# 5565755 (RNA helicase) in Aedes aegypti

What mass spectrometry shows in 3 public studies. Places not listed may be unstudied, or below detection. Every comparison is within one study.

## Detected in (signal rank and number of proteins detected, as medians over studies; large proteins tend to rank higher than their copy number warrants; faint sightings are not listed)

* testis (Aedes aegypti with Wolbachia pipientis); rank 47 of 2400 (1 study)
* embryo (Aedes aegypti with Wolbachia pipientis); rank 240 of 1000 (1 study)
* adult female; rank 240 of 450 (1 study)
* Aag-2 cells; rank 530 of 1400 (1 study)
* Aag-2 cells (Aedes aegypti with Chikungunya virus); rank 550 of 1300 (1 study)

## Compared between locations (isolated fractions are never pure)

* early embryo vs testis — Aedes aegypti — 2.3x lower (n=3)